== Nap1l5 Nucleosome assembly protein 1-like 5 in Rattus norvegicus [Q5PPG6] ==

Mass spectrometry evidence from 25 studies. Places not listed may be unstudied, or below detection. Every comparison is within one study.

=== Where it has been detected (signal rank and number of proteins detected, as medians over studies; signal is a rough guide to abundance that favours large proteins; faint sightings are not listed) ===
  cerebellar white matter  rank 920 of 4900 (1 study)
  spinal cord  rank 1200 of 5500 (4 studies, 1000 to 1600)
  cerebellum molecular layer  rank 1700 of 5100 (1 study)
  brain  rank 1400 of 3400 (4 studies, 1000 to 2200)
  oligodendrocyte precursor cells  rank 1500 of 3400 (1 study)
  neurointermediate lobe of pituitary  rank 2500 of 7400 (2 studies, 2100 to 2900)
  nucleus accumbens  rank 2300 of 5900 (2 studies, 1700 to 2900)
  hippocampus  rank 2100 of 4800 (5 studies, 1700 to 4100)
  right atrium  rank 2700 of 5700 (1 study)
  trigeminal ganglion  rank 2500 of 4800 (1 study)
  heart left ventricle  rank 2400 of 3400 (1 study)
  lateral septum  rank 2500 of 3800 (1 study)
  left atrium  rank 3100 of 5600 (1 study)
  frontal cortex  rank 3300 of 5800 (2 studies, 2400 to 4200)

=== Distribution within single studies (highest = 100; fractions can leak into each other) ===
  right atrium 100, left atrium 51, left ventricle 7

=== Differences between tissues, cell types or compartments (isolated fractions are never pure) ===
  brain vs liver — Rattus norvegicus — quantified only in brain (n=3)
  left atrium vs left ventricle — heart tissue of rats — 6.9× higher (n=3)